**SAOUHSC_01366 – Anthranilate synthase component I in Staphylococcus aureus [Q2FYR9]**

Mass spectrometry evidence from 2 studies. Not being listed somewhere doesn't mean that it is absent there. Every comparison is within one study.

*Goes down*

  ciprofloxacin-resistant Staphylococcus aureus (strain NCTC 8325 background); A549 cell infection environment vs TSB medium: 2.9-fold (n=3)
  ciprofloxacin-sensitive Staphylococcus aureus (strain NCTC 8325 background); A549 cell infection environment vs TSB medium: 3-fold (n=3)
  Staphylococcus aureus USA300 JE2 strains grown in Mueller-Hinton broth; monensin-resistant mutant 1 vs susceptible parent strain: 1.6-fold (n=2)
  Staphylococcus aureus USA300 JE2 strains grown in Mueller-Hinton broth; monensin-resistant mutant 2 vs susceptible parent strain: 1.5-fold (n=2)
  Staphylococcus aureus USA300 JE2 strains grown in Mueller-Hinton broth; monensin-resistant mutant 3 vs susceptible parent strain: 5.4-fold (n=2)
  Staphylococcus aureus USA300 JE2 strains grown in Mueller-Hinton broth; monensin-resistant mutant 4 vs susceptible parent strain: 5.2-fold (n=2)